## LOC100283974 – 40S ribosomal protein S2, Zea mays

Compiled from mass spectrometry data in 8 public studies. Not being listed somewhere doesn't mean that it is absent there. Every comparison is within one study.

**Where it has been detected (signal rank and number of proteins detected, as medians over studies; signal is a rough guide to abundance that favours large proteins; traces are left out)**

- root (Zea mays with Herbaspirillum seropedicae) [#240 of 1000 (1 study)]
- root [#260 of 990 (3 studies, 230 to 470)]
- leaf (Zea mays with Bipolaris maydis) [#320 of 680 (1 study)]
- leaf [#650 of 1500 (3 studies, 330 to 800)]

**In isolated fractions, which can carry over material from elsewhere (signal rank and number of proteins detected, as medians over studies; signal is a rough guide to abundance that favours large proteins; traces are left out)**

- leaf, depleted of abundant proteins [#180 of 2100 (1 study)]

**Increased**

- leaves of popcorn maize seedlings of the osmotic-tolerant inbred line 1824-2 | PEG osmotic stress vs control in tolerant line | 2.2x (n=3)
- leaves of popcorn maize seedlings of the osmotic-sensitive inbred line 1877-3 | PEG osmotic stress vs control in sensitive line | 4.4x (n=3)